**C4B63_30g231 – Bifunctional dihydrofolate reductase-thymidylate synthase, Trypanosoma cruzi**

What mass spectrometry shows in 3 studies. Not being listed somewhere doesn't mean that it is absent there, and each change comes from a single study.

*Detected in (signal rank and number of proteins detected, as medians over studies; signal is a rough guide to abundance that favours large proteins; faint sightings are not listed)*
- trypomastigotes	no. 690 of 2300 (1 study)
- cultured cells	no. 1200 of 3200 (1 study)
- cultured cells (Trypanosoma cruzi with Rattus norvegicus)	no. 2200 of 3100 (1 study)

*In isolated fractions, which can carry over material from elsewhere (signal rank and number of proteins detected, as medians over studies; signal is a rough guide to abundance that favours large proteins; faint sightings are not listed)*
- cultured cells, soluble fraction	no. 190 of 2000 (1 study)

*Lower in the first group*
- metacyclic trypomastigotes vs epimastigotes, in Trypanosoma cruzi Sylvio X10 metacyclic trypomastigotes purified from culture vs Trypanosoma cruzi Sylvio X10 epimastigotes from axenic culture: 1.6x (n=4)
- amastigotes vs epimastigotes, in Trypanosoma cruzi Sylvio X10 amastigotes purified from infected H9-C2 cardiomyocyte cultures vs Trypanosoma cruzi Sylvio X10 epimastigotes from axenic culture: 3.2x (n=4)
- cell-derived trypomastigotes vs epimastigotes, in Trypanosoma cruzi Sylvio X10 cell culture-derived trypomastigotes from infected H9-C2 cardiomyocyte cultures vs Trypanosoma cruzi Sylvio X10 epimastigotes from axenic culture: 2.3x (n=4)